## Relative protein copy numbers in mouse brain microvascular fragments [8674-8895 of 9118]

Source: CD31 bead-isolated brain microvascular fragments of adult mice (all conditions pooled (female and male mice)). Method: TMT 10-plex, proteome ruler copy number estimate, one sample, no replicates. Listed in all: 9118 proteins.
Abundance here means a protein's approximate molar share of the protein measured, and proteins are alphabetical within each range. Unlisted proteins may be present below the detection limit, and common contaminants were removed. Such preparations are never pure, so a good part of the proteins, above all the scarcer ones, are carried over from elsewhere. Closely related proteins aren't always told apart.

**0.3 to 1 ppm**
{"symbol": "0610009B22Rik", "accession": "ENSMUSP00000007921.3", "description": "RIKEN cDNA 0610009B22 gene", "known_location": ""}
{"symbol": "Abhd13", "accession": "Q80UX8", "description": "Protein ABHD13", "known_location": "membrane"}
{"symbol": "Ak5", "accession": "Q920P5", "description": "Adenylate kinase isoenzyme 5", "known_location": "cytoplasm"}
{"symbol": "Alg13", "accession": "Q9D8C3", "description": "UDP-N-acetylglucosamine transferase subunit ALG13", "known_location": "endoplasmic reticulum"}
{"symbol": "Ank2", "accession": "Q8C8R3", "description": "Ankyrin-2", "known_location": "cytoplasm and cytoskeleton"}
{"symbol": "Ankrd16", "accession": "A2AS55", "description": "Ankyrin repeat domain-containing protein 16", "known_location": "cytoplasm and nucleus"}
{"symbol": "Ankrd52", "accession": "Q8BTI7", "description": "Serine/threonine-protein phosphatase 6 regulatory ankyrin repeat subunit C", "known_location": ""}
{"symbol": "Apba2", "accession": "ENSMUSP00000146038.2", "description": "amyloid beta (A4) precursor protein-binding, family A, member 2", "known_location": ""}
{"symbol": "Arhgef11", "accession": "ENSMUSP00000039900.9", "description": "Rho guanine nucleotide exchange factor (GEF) 11", "known_location": ""}
{"symbol": "Arhgef28", "accession": "P97433", "description": "Rho guanine nucleotide exchange factor 28", "known_location": "cytoplasm and cell membrane"}
{"symbol": "Asnsd1", "accession": "Q8BFS9", "description": "Asparagine synthetase domain-containing protein 1", "known_location": ""}
{"symbol": "B4galnt1", "accession": "Q09200", "description": "Beta-1,4 N-acetylgalactosaminyltransferase 1", "known_location": "Golgi"}
{"symbol": "Bicral", "accession": "Q8CHH5", "description": "BRD4-interacting chromatin-remodeling complex-associated protein-like", "known_location": ""}
{"symbol": "Braf", "accession": "P28028", "description": "Serine/threonine-protein kinase B-raf", "known_location": "nucleus and cytoplasm"}
{"symbol": "Brwd1", "accession": "Q921C3", "description": "Bromodomain and WD repeat-containing protein 1", "known_location": "cytoplasm and nucleus"}
{"symbol": "C5", "accession": "P06684", "description": "Complement C5", "known_location": "secreted and target cell membrane"}
{"symbol": "C8g", "accession": "ENSMUSP00000015227.4", "description": "complement component 8, gamma polypeptide", "known_location": ""}
{"symbol": "C9", "accession": "P06683", "description": "Complement component C9", "known_location": "secreted and target cell membrane"}
{"symbol": "Ccp110", "accession": "Q7TSH4", "description": "Centriolar coiled-coil protein of 110 kDa", "known_location": "cytoplasm and cytoskeleton"}
{"symbol": "Cdc42bpg", "accession": "Q80UW5", "description": "Serine/threonine-protein kinase MRCK gamma", "known_location": "cytoplasm"}
{"symbol": "Cpne9", "accession": "ENSMUSP00000044416.6", "description": "copine family member IX", "known_location": ""}
{"symbol": "Cptp", "accession": "Q8BS40", "description": "Ceramide-1-phosphate transfer protein", "known_location": "cytoplasm and cytosol"}
{"symbol": "Cul9", "accession": "ENSMUSP00000067736.8", "description": "cullin 9", "known_location": ""}
{"symbol": "Cx3cr1", "accession": "Q9Z0D9", "description": "CX3C chemokine receptor 1", "known_location": "cell membrane"}
{"symbol": "Dennd2a", "accession": "Q8C4S8", "description": "DENN domain-containing protein 2A", "known_location": "cytoplasm and cytoskeleton"}
{"symbol": "Dlg5", "accession": "ENSMUSP00000073367.7", "description": "discs large MAGUK scaffold protein 5", "known_location": ""}
{"symbol": "Dus1l", "accession": "Q8C2P3", "description": "tRNA-dihydrouridine(16/17) synthase [NAD(P)(+)]-like", "known_location": "cytoplasm and nucleus"}
{"symbol": "Dync2i1", "accession": "Q8C761", "description": "Cytoplasmic dynein 2 intermediate chain 1", "known_location": "cell projection and cilium"}
{"symbol": "E330021D16Rik", "accession": "ENSMUSP00000060726.8", "description": "RIKEN cDNA E330021D16 gene", "known_location": ""}
{"symbol": "Ece2", "accession": "ENSMUSP00000114039.2", "description": "endothelin converting enzyme 2", "known_location": ""}
{"symbol": "Ednrb", "accession": "P48302", "description": "Endothelin receptor type B", "known_location": "cell membrane"}
{"symbol": "Elac1", "accession": "Q8VEB6", "description": "Zinc phosphodiesterase ELAC protein 1", "known_location": "cytoplasm and cytosol"}
{"symbol": "Epha3", "accession": "ENSMUSP00000155946.2", "description": "Eph receptor A3", "known_location": ""}
{"symbol": "Epha7", "accession": "ENSMUSP00000103826.2", "description": "Eph receptor A7", "known_location": ""}
{"symbol": "Ephb2", "accession": "P54763", "description": "Ephrin type-B receptor 2", "known_location": "cell membrane and cell projection"}
{"symbol": "Fam171b", "accession": "Q14CH0", "description": "Protein FAM171B", "known_location": "cytoplasmic granule and membrane"}
{"symbol": "G6pc3", "accession": "Q6NSQ9", "description": "Glucose-6-phosphatase 3", "known_location": "endoplasmic reticulum"}
{"symbol": "Garem1", "accession": "Q3UFT3", "description": "GRB2-associated and regulator of MAPK protein", "known_location": ""}
{"symbol": "Gm42669", "accession": "ENSMUSP00000122032.2", "description": "predicted gene 42669", "known_location": ""}
{"symbol": "Grik2", "accession": "P39087", "description": "Glutamate receptor ionotropic, kainate 2", "known_location": "cell membrane and postsynaptic cell membrane"}
{"symbol": "Grin2a", "accession": "P35436", "description": "Glutamate receptor ionotropic, NMDA 2A", "known_location": "cell projection and dendritic spine"}
{"symbol": "Gsdma", "accession": "Q9EST1", "description": "Gasdermin-A", "known_location": "cytoplasm and perinuclear region"}
{"symbol": "Hcn1", "accession": "O88704", "description": "Potassium/sodium hyperpolarization-activated cyclic nucleotide-gated channel 1", "known_location": "cell membrane"}
{"symbol": "Hexd", "accession": "Q3U4H6", "description": "Hexosaminidase D", "known_location": "cytoplasm and nucleus"}
{"symbol": "Icam5", "accession": "Q60625", "description": "Intercellular adhesion molecule 5", "known_location": "membrane"}
{"symbol": "Il1rapl1", "accession": "ENSMUSP00000077915.2", "description": "interleukin 1 receptor accessory protein-like 1", "known_location": ""}
{"symbol": "Iqce", "accession": "Q6PCQ0", "description": "IQ domain-containing protein E", "known_location": "cell projection and cilium membrane"}
{"symbol": "Itga10", "accession": "ENSMUSP00000112393.2", "description": "integrin, alpha 10", "known_location": ""}
{"symbol": "Itih2", "accession": "Q61703", "description": "Inter-alpha-trypsin inhibitor heavy chain H2", "known_location": "secreted"}
{"symbol": "Itih3", "accession": "ENSMUSP00000154659.2", "description": "inter-alpha trypsin inhibitor, heavy chain 3", "known_location": ""}
{"symbol": "Jarid2", "accession": "ENSMUSP00000134630.2", "description": "jumonji, AT rich interactive domain 2", "known_location": ""}
{"symbol": "Kcnc1", "accession": "P15388", "description": "Voltage-gated potassium channel KCNC1", "known_location": "cell membrane and cell projection"}
{"symbol": "Lepr", "accession": "P48356", "description": "Leptin receptor", "known_location": "cell membrane and basolateral cell membrane"}
{"symbol": "Lrp1b", "accession": "ENSMUSP00000129192.3", "description": "low density lipoprotein-related protein 1B", "known_location": ""}
{"symbol": "Maz", "accession": "ENSMUSP00000145619.2", "description": "MYC-associated zinc finger protein (purine-binding transcription factor)", "known_location": ""}
{"symbol": "Miga1", "accession": "Q4QQM5", "description": "Mitoguardin 1", "known_location": "mitochondrion"}
{"symbol": "Mtrf1", "accession": "Q8K126", "description": "Peptide chain release factor 1, mitochondrial", "known_location": "mitochondrion"}
{"symbol": "Myh14", "accession": "Q6URW6", "description": "Myosin-14", "known_location": ""}
{"symbol": "Myo19", "accession": "Q5SV80", "description": "Unconventional myosin-XIX", "known_location": "mitochondrion and cytoplasm"}
{"symbol": "Myo1b", "accession": "P46735", "description": "Unconventional myosin-Ib", "known_location": ""}
{"symbol": "Ncapd3", "accession": "ENSMUSP00000072871.8", "description": "non-SMC condensin II complex, subunit D3", "known_location": ""}
{"symbol": "Ndst2", "accession": "P52850", "description": "Bifunctional heparan sulfate N-deacetylase/N-sulfotransferase 2", "known_location": "Golgi"}
{"symbol": "Net1", "accession": "Q9Z206", "description": "Neuroepithelial cell-transforming gene 1 protein", "known_location": "cytoplasm and nucleus"}
{"symbol": "Nf1", "accession": "ENSMUSP00000120982.2", "description": "neurofibromin 1", "known_location": ""}
{"symbol": "Nfatc3", "accession": "ENSMUSP00000148556.2", "description": "nuclear factor of activated T cells, cytoplasmic, calcineurin dependent 3", "known_location": ""}
{"symbol": "Nfx1", "accession": "B1AY10", "description": "Transcriptional repressor NF-X1", "known_location": "nucleus"}
{"symbol": "Nhs", "accession": "ENSMUSP00000080280.7", "description": "NHS actin remodeling regulator", "known_location": ""}
{"symbol": "Notch3", "accession": "Q61982", "description": "Neurogenic locus notch homolog protein 3", "known_location": "cell membrane and nucleus"}
{"symbol": "Ntrk3", "accession": "Q6VNS1", "description": "NT-3 growth factor receptor", "known_location": "membrane"}
{"symbol": "Pcdh12", "accession": "O55134", "description": "Protocadherin-12", "known_location": "cell membrane and cell junction"}
{"symbol": "Pdcd2l", "accession": "ENSMUSP00000115874.2", "description": "programmed cell death 2-like", "known_location": ""}
{"symbol": "Pde4a", "accession": "O89084", "description": "3',5'-cyclic-AMP phosphodiesterase 4A", "known_location": "cytoplasm and cytosol"}
{"symbol": "Pgbd5", "accession": "D3YZI9", "description": "PiggyBac transposable element-derived protein 5", "known_location": "nucleus"}
{"symbol": "Pklr", "accession": "ENSMUSP00000035417.7", "description": "pyruvate kinase liver and red blood cell", "known_location": ""}
{"symbol": "Plcb2", "accession": "ENSMUSP00000124364.2", "description": "phospholipase C, beta 2", "known_location": ""}
{"symbol": "Plxnc1", "accession": "Q9QZC2", "description": "Plexin-C1", "known_location": "membrane"}
{"symbol": "Pola1", "accession": "P33609", "description": "DNA polymerase alpha catalytic subunit", "known_location": "nucleus and cytoplasm"}
{"symbol": "Ppfia2", "accession": "ENSMUSP00000029404.11", "description": "protein tyrosine phosphatase, receptor type, f polypeptide (PTPRF), interacting protein (liprin), alpha 2", "known_location": ""}
{"symbol": "Ppp4r4", "accession": "Q8C0Y0", "description": "Serine/threonine-protein phosphatase 4 regulatory subunit 4", "known_location": "cytoplasm"}
{"symbol": "Ptprn2", "accession": "P80560", "description": "Receptor-type tyrosine-protein phosphatase N2", "known_location": "cytoplasmic vesicle and secretory vesicle membrane"}
{"symbol": "Pxdn", "accession": "Q3UQ28", "description": "Peroxidasin homolog", "known_location": "secreted and extracellular space"}
{"symbol": "Ranbp17", "accession": "Q99NF8", "description": "Ran-binding protein 17", "known_location": "cytoplasm and nucleus"}
{"symbol": "Rasgrf1", "accession": "P27671", "description": "Ras-specific guanine nucleotide-releasing factor 1", "known_location": ""}
{"symbol": "Rnf6", "accession": "Q9DBU5", "description": "E3 ubiquitin-protein ligase RNF6", "known_location": "nucleus and cytoplasm"}
{"symbol": "Senp2", "accession": "Q91ZX6", "description": "Sentrin-specific protease 2", "known_location": "nucleus and nuclear pore complex"}
{"symbol": "Setx", "accession": "A2AKX3", "description": "Probable helicase senataxin", "known_location": "nucleus and nucleoplasm"}
{"symbol": "Sh2b3", "accession": "ENSMUSP00000113808.2", "description": "SH2B adaptor protein 3", "known_location": ""}
{"symbol": "Slc10a7", "accession": "Q5PT53", "description": "Sodium/bile acid cotransporter 7", "known_location": "cell membrane and endoplasmic reticulum"}
{"symbol": "Slc5a7", "accession": "Q8BGY9", "description": "High affinity choline transporter 1", "known_location": "presynaptic cell membrane and cell projection"}
{"symbol": "Son", "accession": "ENSMUSP00000113129.2", "description": "Son DNA binding protein", "known_location": ""}
{"symbol": "Stard9", "accession": "Q80TF6", "description": "StAR-related lipid transfer protein 9", "known_location": "cytoplasm and cytoskeleton"}
{"symbol": "Stxbp1", "accession": "O08599", "description": "Syntaxin-binding protein 1", "known_location": "cytoplasm and cytosol"}
{"symbol": "Tarbp1", "accession": "E9Q368", "description": "tRNA (guanosine(18)-2'-O)-methyltransferase TARBP1", "known_location": ""}
{"symbol": "Tpcn2", "accession": "ENSMUSP00000147224.2", "description": "two pore segment channel 2", "known_location": ""}
{"symbol": "Trak2", "accession": "ENSMUSP00000134253.2", "description": "trafficking protein, kinesin binding 2", "known_location": ""}
{"symbol": "Trim62", "accession": "Q80V85", "description": "E3 ubiquitin-protein ligase TRIM62", "known_location": "cytoplasm"}
{"symbol": "Trps1", "accession": "ENSMUSP00000139063.2", "description": "transcriptional repressor GATA binding 1", "known_location": ""}
{"symbol": "Ttc14", "accession": "ENSMUSP00000112450.4", "description": "tetratricopeptide repeat domain 14", "known_location": ""}
{"symbol": "Ttc21b", "accession": "ENSMUSP00000131758.2", "description": "tetratricopeptide repeat domain 21B", "known_location": ""}
{"symbol": "Ugcg", "accession": "O88693", "description": "Ceramide glucosyltransferase", "known_location": "Golgi"}
{"symbol": "Usp9y", "accession": "F8VPU6", "description": "Ubiquitin carboxyl-terminal hydrolase 9Y", "known_location": ""}
{"symbol": "Vav3", "accession": "Q9R0C8", "description": "Guanine nucleotide exchange factor VAV3", "known_location": ""}
{"symbol": "Zbtb40", "accession": "ENSMUSP00000061899.8", "description": "zinc finger and BTB domain containing 40", "known_location": ""}
{"symbol": "Zc3h10", "accession": "Q8R205", "description": "Zinc finger CCCH domain-containing protein 10", "known_location": "nucleus"}
{"symbol": "Zfp106", "accession": "ENSMUSP00000128995.2", "description": "zinc finger protein 106", "known_location": ""}
{"symbol": "Zfp362", "accession": "ENSMUSP00000065733.8", "description": "zinc finger protein 362", "known_location": ""}
{"symbol": "Zfp449", "accession": "ENSMUSP00000099096.4", "description": "zinc finger protein 449", "known_location": ""}
{"symbol": "Znf654", "accession": "Q9DAU9", "description": "Zinc finger protein 654", "known_location": "nucleus"}

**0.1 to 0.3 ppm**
{"gene": "Acot6", "accession": "Q32Q92", "description": "Acyl-coenzyme A thioesterase 6", "known_location": "peroxisome"}
{"gene": "Aff1", "accession": "ENSMUSP00000059744.4", "description": "AF4/FMR2 family, member 1", "known_location": ""}
{"gene": "Ahnak2", "accession": "ENSMUSP00000159404.2", "description": "AHNAK nucleoprotein 2", "known_location": ""}
{"gene": "Arhgap15", "accession": "ENSMUSP00000108443.2", "description": "Rho GTPase activating protein 15", "known_location": ""}
{"gene": "Atp2b1", "accession": "ENSMUSP00000151572.2", "description": "ATPase, Ca++ transporting, plasma membrane 1", "known_location": ""}
{"gene": "Atp7a", "accession": "Q64430", "description": "Copper-transporting ATPase 1", "known_location": "Golgi and cell membrane"}
{"gene": "Btbd7", "accession": "Q8CFE5", "description": "BTB/POZ domain-containing protein 7", "known_location": "nucleus"}
{"gene": "Camsap3", "accession": "Q80VC9", "description": "Calmodulin-regulated spectrin-associated protein 3", "known_location": "cytoplasm and cytoskeleton"}
{"gene": "Capn15", "accession": "ENSMUSP00000148393.2", "description": "calpain 15", "known_location": ""}
{"gene": "Ccdc177", "accession": "Q3UHB8", "description": "Coiled-coil domain-containing protein 177", "known_location": ""}
{"gene": "Cep170b", "accession": "ENSMUSP00000152143.2", "description": "centrosomal protein 170B", "known_location": ""}
{"gene": "Cep70", "accession": "Q6IQY5", "description": "Centrosomal protein of 70 kDa", "known_location": "cytoplasm and cytoskeleton"}
{"gene": "Cep85l", "accession": "ENSMUSP00000093356.7", "description": "centrosomal protein 85-like", "known_location": ""}
{"gene": "Clip1", "accession": "ENSMUSP00000107186.2", "description": "CAP-GLY domain containing linker protein 1", "known_location": ""}
{"gene": "Cpap", "accession": "Q569L8", "description": "Centrosomal P4.1-associated protein", "known_location": "cytoplasm and cytoskeleton"}
{"gene": "Cry1", "accession": "P97784", "description": "Cryptochrome-1", "known_location": "cytoplasm and nucleus"}
{"gene": "Cspp1", "accession": "B2RX88", "description": "Centrosome and spindle pole associated protein 1", "known_location": "cytoplasm and cytoskeleton"}
{"gene": "Dab1", "accession": "P97318", "description": "Disabled homolog 1", "known_location": "cytoplasm"}
{"gene": "Dctn1", "accession": "ENSMUSP00000076623.6", "description": "dynactin 1", "known_location": ""}
{"gene": "Disp1", "accession": "Q3TDN0", "description": "Protein dispatched homolog 1", "known_location": "membrane"}
{"gene": "Dnm1", "accession": "ENSMUSP00000144145.2", "description": "dynamin 1", "known_location": ""}
{"gene": "Dnm3", "accession": "ENSMUSP00000083241.6", "description": "dynamin 3", "known_location": ""}
{"gene": "Dolk", "accession": "Q8R2Y3", "description": "Dolichol kinase", "known_location": "endoplasmic reticulum"}
{"gene": "Dyrk2", "accession": "Q5U4C9", "description": "Dual specificity tyrosine-phosphorylation-regulated kinase 2", "known_location": "cytoplasm and nucleus"}
{"gene": "E2f3", "accession": "ENSMUSP00000152368.2", "description": "E2F transcription factor 3", "known_location": ""}
{"gene": "E2f5", "accession": "Q61502", "description": "Transcription factor E2F5", "known_location": "nucleus"}
{"gene": "Elp3", "accession": "Q9CZX0", "description": "Elongator complex protein 3", "known_location": "cytoplasm and nucleus"}
{"gene": "Epb41l1", "accession": "ENSMUSP00000121161.4", "description": "erythrocyte membrane protein band 4.1 like 1", "known_location": ""}
{"gene": "Epb41l4a", "accession": "P52963", "description": "Band 4.1-like protein 4A", "known_location": "cytoplasm and cytoskeleton"}
{"gene": "Fan1", "accession": "Q69ZT1", "description": "Fanconi-associated nuclease 1", "known_location": "nucleus"}
{"gene": "Fgfr2", "accession": "ENSMUSP00000113187.2", "description": "fibroblast growth factor receptor 2", "known_location": ""}
{"gene": "Gc", "accession": "P21614", "description": "Vitamin D-binding protein", "known_location": "secreted"}
{"gene": "Gon4l", "accession": "ENSMUSP00000103122.3", "description": "gon-4-like (C.elegans)", "known_location": ""}
{"gene": "Grid2", "accession": "Q61625", "description": "Glutamate receptor ionotropic, delta-2", "known_location": "postsynaptic cell membrane"}
{"gene": "Gripap1", "accession": "Q8VD04", "description": "GRIP1-associated protein 1", "known_location": "early endosome membrane and recycling endosome membrane"}
{"gene": "Gripap1", "accession": "ENSMUSP00000111339.3", "description": "GRIP1 associated protein 1", "known_location": ""}
{"gene": "Gtf2ird2", "accession": "Q99NI3", "description": "General transcription factor II-I repeat domain-containing protein 2", "known_location": "nucleus"}
{"gene": "Gvin1", "accession": "Q80SU7", "description": "Interferon-induced very large GTPase 1", "known_location": "cytoplasm and cytosol"}
{"gene": "Hells", "accession": "Q60848", "description": "Lymphocyte-specific helicase", "known_location": "nucleus"}
{"gene": "Ibtk", "accession": "Q6ZPR6", "description": "Inhibitor of Bruton tyrosine kinase", "known_location": "cytoplasm and membrane"}
{"gene": "Ice1", "accession": "E9Q286", "description": "Little elongation complex subunit 1", "known_location": "nucleus and cajal body"}
{"gene": "Igsf1", "accession": "Q7TQA1", "description": "Immunoglobulin superfamily member 1", "known_location": "membrane and secreted"}
{"gene": "Itgal", "accession": "P24063", "description": "Integrin alpha-L", "known_location": "cell membrane"}
{"gene": "Itpkc", "accession": "Q7TS72", "description": "Inositol-trisphosphate 3-kinase C", "known_location": "nucleus and cytoplasm"}
{"gene": "Katnip", "accession": "ENSMUSP00000118668.3", "description": "katanin interacting protein", "known_location": ""}
{"gene": "Kcna6", "accession": "Q61923", "description": "Potassium voltage-gated channel subfamily A member 6", "known_location": "cell membrane"}
{"gene": "Kcnb1", "accession": "Q03717", "description": "Potassium voltage-gated channel subfamily B member 1", "known_location": "cell membrane and perikaryon"}
{"gene": "Klhl13", "accession": "Q80TF4", "description": "Kelch-like protein 13", "known_location": ""}
{"gene": "Klhl18", "accession": "ENSMUSP00000142820.2", "description": "kelch-like 18", "known_location": ""}
{"gene": "Kmt2c", "accession": "ENSMUSP00000043874.8", "description": "lysine (K)-specific methyltransferase 2C", "known_location": ""}
{"gene": "Large1", "accession": "Q9Z1M7", "description": "Xylosyl- and glucuronyltransferase LARGE1", "known_location": "Golgi"}
{"gene": "Lrrc7", "accession": "ENSMUSP00000142440.2", "description": "leucine rich repeat containing 7", "known_location": ""}
{"gene": "Mapkbp1", "accession": "ENSMUSP00000068516.8", "description": "mitogen-activated protein kinase binding protein 1", "known_location": ""}
{"gene": "Masp1", "accession": "ENSMUSP00000155343.2", "description": "mannan-binding lectin serine peptidase 1", "known_location": ""}
{"gene": "Mast2", "accession": "ENSMUSP00000159270.2", "description": "microtubule associated serine/threonine kinase 2", "known_location": ""}
{"gene": "Mast3", "accession": "ENSMUSP00000148686.2", "description": "microtubule associated serine/threonine kinase 3", "known_location": ""}
{"gene": "Mctp1", "accession": "ENSMUSP00000105212.3", "description": "multiple C2 domains, transmembrane 1", "known_location": ""}
{"gene": "Mcts2", "accession": "Q9CQ21", "description": "Malignant T-cell-amplified sequence 2", "known_location": "cytoplasm"}
{"gene": "Mettl4", "accession": "ENSMUSP00000127142.3", "description": "methyltransferase like 4", "known_location": ""}
{"gene": "Neil1", "accession": "Q8K4Q6", "description": "Endonuclease 8-like 1", "known_location": "cytoplasm and cytoskeleton"}
{"gene": "Neurl4", "accession": "ENSMUSP00000117917.3", "description": "neuralized E3 ubiquitin protein ligase 4", "known_location": ""}
{"gene": "Nktr", "accession": "P30415", "description": "NK-tumor recognition protein", "known_location": "cell membrane"}
{"gene": "Notch2", "accession": "O35516", "description": "Neurogenic locus notch homolog protein 2", "known_location": "cell membrane and nucleus"}
{"gene": "Nrf1", "accession": "Q9WU00", "description": "Nuclear respiratory factor 1", "known_location": "nucleus"}
{"gene": "Obi1", "accession": "ENSMUSP00000022716.3", "description": "ORC ubiquitin ligase 1", "known_location": ""}
{"gene": "Patz1", "accession": "ENSMUSP00000091103.6", "description": "POZ (BTB) and AT hook containing zinc finger 1", "known_location": ""}
{"gene": "Pclo", "accession": "Q9QYX7", "description": "Protein piccolo", "known_location": "presynaptic active zone"}
{"gene": "Pdzrn3", "accession": "Q69ZS0", "description": "E3 ubiquitin-protein ligase PDZRN3", "known_location": "synapse and cytoplasm"}
{"gene": "Phc1", "accession": "Q64028", "description": "Polyhomeotic-like protein 1", "known_location": "nucleus"}
{"gene": "Polrmt", "accession": "Q8BKF1", "description": "DNA-directed RNA polymerase, mitochondrial", "known_location": "mitochondrion"}
{"gene": "Prkd1", "accession": "Q62101", "description": "Serine/threonine-protein kinase D1", "known_location": "cytoplasm and cell membrane"}
{"gene": "Psd", "accession": "Q5DTT2", "description": "PH and SEC7 domain-containing protein 1", "known_location": "cell membrane and cell projection"}
{"gene": "Ptgs2", "accession": "Q05769", "description": "Prostaglandin G/H synthase 2", "known_location": "microsome membrane and endoplasmic reticulum"}
{"gene": "Pwwp2a", "accession": "Q69Z61", "description": "PWWP domain-containing protein 2A", "known_location": "nucleus"}
{"gene": "Rasgrp1", "accession": "ENSMUSP00000134167.2", "description": "RAS guanyl releasing protein 1", "known_location": ""}
{"gene": "Rc3h1", "accession": "ENSMUSP00000037178.5", "description": "RING CCCH (C3H) domains 1", "known_location": ""}
{"gene": "Resf1", "accession": "ENSMUSP00000139624.2", "description": "retroelement silencing factor 1", "known_location": ""}
{"gene": "Ret", "accession": "P35546", "description": "Proto-oncogene tyrosine-protein kinase receptor Ret", "known_location": "cell membrane and endosome membrane"}
{"gene": "Rfx3", "accession": "P48381", "description": "Transcription factor RFX3", "known_location": "nucleus"}
{"gene": "Robo2", "accession": "Q7TPD3", "description": "Roundabout homolog 2", "known_location": "membrane"}
{"gene": "Rplp0", "accession": "ENSMUSP00000138289.2", "description": "ribosomal protein, large, P0", "known_location": ""}
{"gene": "Rps6ka1", "accession": "ENSMUSP00000126774.3", "description": "ribosomal protein S6 kinase polypeptide 1", "known_location": ""}
{"gene": "Sall3", "accession": "Q62255", "description": "Sal-like protein 3", "known_location": "nucleus"}
{"gene": "Sema4b", "accession": "Q62179", "description": "Semaphorin-4B", "known_location": "membrane"}
{"gene": "Slc24a2", "accession": "Q8BUN9", "description": "Sodium/potassium/calcium exchanger 2", "known_location": "cell membrane"}
{"gene": "Slc25a30", "accession": "Q9CR58", "description": "Kidney mitochondrial carrier protein 1", "known_location": "mitochondrion"}
{"gene": "Slc7a14", "accession": "Q8BXR1", "description": "Solute carrier family 7 member 14", "known_location": "lysosome"}
{"gene": "Slx4ip", "accession": "Q9D7Y9", "description": "Protein SLX4IP", "known_location": ""}
{"gene": "Smurf1", "accession": "ENSMUSP00000098029.3", "description": "SMAD specific E3 ubiquitin protein ligase 1", "known_location": ""}
{"gene": "Snx32", "accession": "Q80ZJ7", "description": "Sorting nexin-32", "known_location": ""}
{"gene": "Speg", "accession": "ENSMUSP00000141009.2", "description": "SPEG complex locus", "known_location": ""}
{"gene": "St3gal4", "accession": "Q91Y74", "description": "CMP-N-acetylneuraminate-beta-galactosamide-alpha-2,3-sialyltransferase 4", "known_location": "Golgi"}
{"gene": "Supt7l", "accession": "ENSMUSP00000143795.2", "description": "SPT7-like, STAGA complex gamma subunit", "known_location": ""}
{"gene": "Taf1b", "accession": "P97358", "description": "TATA box-binding protein-associated factor RNA polymerase I subunit B", "known_location": "nucleus and nucleolus"}
{"gene": "Tec", "accession": "ENSMUSP00000073509.7", "description": "tec protein tyrosine kinase", "known_location": ""}
{"gene": "Tjp3", "accession": "ENSMUSP00000036438.7", "description": "tight junction protein 3", "known_location": ""}
{"gene": "Tm7sf3", "accession": "ENSMUSP00000045650.10", "description": "transmembrane 7 superfamily member 3", "known_location": ""}
{"gene": "Tnrc18", "accession": "ENSMUSP00000117651.3", "description": "trinucleotide repeat containing 18", "known_location": ""}
{"gene": "Top3a", "accession": "ENSMUSP00000113653.2", "description": "topoisomerase (DNA) III alpha", "known_location": ""}
{"gene": "Traf3ip1", "accession": "Q149C2", "description": "TRAF3-interacting protein 1", "known_location": "cytoplasm and cytoskeleton"}
{"gene": "Tysnd1", "accession": "Q9DBA6", "description": "Peroxisomal leader peptide-processing protease", "known_location": "peroxisome"}
{"gene": "Uba1y", "accession": "P31254", "description": "Ubiquitin-like modifier-activating enzyme 1 Y", "known_location": ""}
{"gene": "Unc119", "accession": "Q9Z2R6", "description": "Protein unc-119 homolog A", "known_location": "cytoplasm and cytoskeleton"}
{"gene": "Usp20", "accession": "Q8C6M1", "description": "Ubiquitin carboxyl-terminal hydrolase 20", "known_location": "cytoplasm and endoplasmic reticulum"}
{"gene": "Usp35", "accession": "ENSMUSP00000137726.2", "description": "ubiquitin specific peptidase 35", "known_location": ""}
{"gene": "Vezt", "accession": "Q3ZK22", "description": "Vezatin", "known_location": "cell membrane and cell projection"}
{"gene": "Wdfy3", "accession": "Q6VNB8", "description": "WD repeat and FYVE domain-containing protein 3", "known_location": "nucleus and cytoplasm"}
{"gene": "Wrn", "accession": "ENSMUSP00000147379.2", "description": "Werner syndrome RecQ like helicase", "known_location": ""}
{"gene": "Xylb", "accession": "Q3TNA1", "description": "Xylulose kinase", "known_location": ""}
{"gene": "Xylt2", "accession": "Q9EPL0", "description": "Xylosyltransferase 2", "known_location": "Golgi and secreted"}
{"gene": "Zbtb24", "accession": "Q80X44", "description": "Zinc finger and BTB domain-containing protein 24", "known_location": "nucleus"}
{"gene": "Zbtb41", "accession": "Q811F1", "description": "Zinc finger and BTB domain-containing protein 41", "known_location": "nucleus"}
{"gene": "Zfc3h1", "accession": "ENSMUSP00000044069.9", "description": "zinc finger, C3H1-type containing", "known_location": ""}
{"gene": "Zfp715", "accession": "ENSMUSP00000040282.8", "description": "zinc finger protein 715", "known_location": ""}